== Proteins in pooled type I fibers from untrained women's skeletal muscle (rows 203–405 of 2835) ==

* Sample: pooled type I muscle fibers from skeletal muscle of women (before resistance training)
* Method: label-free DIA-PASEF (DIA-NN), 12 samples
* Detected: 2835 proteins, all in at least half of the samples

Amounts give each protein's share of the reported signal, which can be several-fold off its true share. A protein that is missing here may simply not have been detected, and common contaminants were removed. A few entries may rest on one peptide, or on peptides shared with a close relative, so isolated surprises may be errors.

Gene,Abundance (%),Found in
ALDH4A1,0.088,12/12
NDUFV2,0.087,12/12
ATP5ME,0.086,12/12
IGHG2,0.086,12/12
TUFM,0.085,12/12
NOSIP,0.085,12/12
HADH,0.084,12/12
GSTM3,0.083,12/12
SYNPO2,0.082,12/12
SAMM50,0.082,12/12
PCBD2,0.082,12/12
HSDL2,0.081,12/12
MSN,0.081,12/12
APOA1,0.08,12/12
SERPINA1,0.08,12/12
ACTBL2,0.079,12/12
NDUFB3,0.078,12/12
RAB12,0.078,12/12
MYH8,0.077,12/12
NNT,0.076,12/12
ALDH1A1,0.076,12/12
TXN,0.075,12/12
ANXA7,0.074,12/12
IMMT,0.074,12/12
ATP5MK,0.074,12/12
KLHL40,0.073,12/12
CYB5R1,0.073,12/12
CISD1,0.072,12/12
NDUFA4,0.072,12/12
ESD,0.072,12/12
NDUFV1,0.071,12/12
BIN1,0.07,12/12
SMTN,0.07,12/12
COX6C,0.07,12/12
COX6A2,0.068,12/12
ECH1,0.068,12/12
MPO,0.068,12/12
ECHS1,0.067,12/12
PDLIM1,0.066,12/12
EEF2,0.064,12/12
NPEPPS,0.064,12/12
MYH2,0.063,12/12
PLEC,0.063,12/12
DDT,0.063,12/12
XIRP1,0.063,12/12
CSTB,0.063,12/12
ORM1,0.063,12/12
NDRG2,0.063,12/12
WDR1,0.063,12/12
SLC44A2,0.062,12/12
MYOZ2,0.062,12/12
GATD3B,0.062,12/12
IDI2,0.062,12/12
PARK7,0.061,12/12
ACADS,0.061,12/12
HSPE1,0.06,12/12
SMYD1,0.06,12/12
CAPZB,0.06,12/12
ATP5PO,0.059,12/12
ANXA2,0.058,12/12
SDHA,0.058,12/12
CYB5B,0.057,12/12
NDUFA5,0.057,12/12
LMCD1,0.057,12/12
SMTNL1,0.056,12/12
PDLIM7,0.056,12/12
ADPRHL1,0.056,12/12
HRC,0.056,12/12
NME2,0.056,12/12
HAGH,0.055,12/12
CTSD,0.055,12/12
CD59,0.054,12/12
ACAA2,0.054,12/12
GYS1,0.054,12/12
UQCR11,0.054,11/12
ABHD14B,0.053,12/12
MT-CO1,0.053,12/12
CCDC22,0.053,12/12
NDUFAF2,0.053,12/12
PLOD1,0.053,12/12
ETFB,0.052,12/12
FKBP3,0.052,12/12
FABP4,0.052,12/12
HSPA5,0.052,12/12
MYOZ3,0.051,12/12
NDUFS7,0.051,12/12
HSPA9,0.051,12/12
HEBP2,0.051,12/12
SLC25A11,0.05,12/12
DYNLL2,0.05,12/12
ECI1,0.05,12/12
NDUFS4,0.05,12/12
FHL3,0.05,12/12
NDUFB9,0.05,12/12
SAR1B,0.05,12/12
SELENBP1,0.049,12/12
UQCRQ,0.049,12/12
HSPA2,0.049,12/12
MYH4,0.049,12/12
CAMK2G,0.049,12/12
SART3,0.049,12/12
NDUFA7,0.049,12/12
MT-ATP6,0.048,12/12
CAMK2B,0.048,12/12
YWHAG,0.048,12/12
AAMDC,0.047,12/12
PHB1,0.047,12/12
IGLC2,0.047,12/12
CYB5R3,0.046,12/12
HINT1,0.046,12/12
GPD1L,0.046,12/12
HNRNPDL,0.046,12/12
LRPPRC,0.046,12/12
FRMD8,0.046,12/12
TXN2,0.046,12/12
TPT1,0.045,12/12
SLC25A12,0.045,12/12
RTN4,0.045,12/12
OBSCN,0.045,12/12
SYNRG,0.045,12/12
MYLK2,0.045,12/12
PFKL,0.045,12/12
NDUFS5,0.045,12/12
YWHAZ,0.045,12/12
RAB1B,0.044,12/12
HP,0.044,12/12
GDI2,0.044,12/12
SWAP70,0.044,12/12
COL6A1,0.044,12/12
BLMH,0.043,12/12
EEF1G,0.043,12/12
CAPRIN1,0.043,12/12
COQ3,0.043,12/12
SLC35E2B,0.043,11/12
PHPT1,0.043,12/12
PHB2,0.042,12/12
DGLUCY,0.042,12/12
BLVRB,0.042,12/12
LMNA,0.042,12/12
GYG1,0.042,12/12
ANXA5,0.042,12/12
CYCS,0.041,12/12
PRKAR1A,0.041,12/12
HNRNPA2B1,0.041,12/12
TALDO1,0.041,12/12
STIP1,0.041,12/12
DAG1,0.041,12/12
NDUFS2,0.041,12/12
KPNA4,0.041,12/12
ARHGDIA,0.04,12/12
H2BC12,0.04,12/12
EHD2,0.04,12/12
ACP1,0.04,12/12
RPS12,0.04,12/12
TUBB,0.04,12/12
S100A9,0.04,12/12
RNH1,0.04,12/12
TUBB2B,0.04,12/12
ATP5MG,0.039,12/12
ALDH2,0.039,12/12
ACTN3,0.039,12/12
NDUFB8,0.039,12/12
ACYP2,0.039,12/12
HIBADH,0.039,12/12
CALM1,0.038,12/12
CAMK2A,0.038,12/12
VAPB,0.038,12/12
NUTF2,0.038,12/12
HSP90AA1,0.038,12/12
DYSF,0.037,12/12
NDUFC2,0.037,12/12
BSG,0.037,12/12
BAG3,0.037,12/12
TST,0.037,12/12
CPT2,0.037,12/12
ALDH9A1,0.037,12/12
NIPSNAP3B,0.036,12/12
CAT,0.036,12/12
LUM,0.036,12/12
EIF5A,0.035,12/12
PURA,0.035,12/12
COX7A2,0.035,12/12
PSMA1,0.035,12/12
COX7C,0.035,12/12
LMNB2,0.035,12/12
CALU,0.035,12/12
DUSP3,0.035,12/12
RCC1,0.035,11/12
CRYZ,0.035,12/12
PSMB1,0.035,12/12
UBA1,0.034,12/12
CD36,0.034,12/12
MLH3,0.034,12/12
IDH1,0.034,12/12
COL6A3,0.034,12/12
PPIF,0.034,12/12
PFN1,0.033,12/12
GPX1,0.033,12/12
CAMK2D,0.033,12/12
HIBCH,0.033,12/12
PCMT1,0.033,12/12
ADHFE1,0.032,12/12
GSTT1,0.032,11/12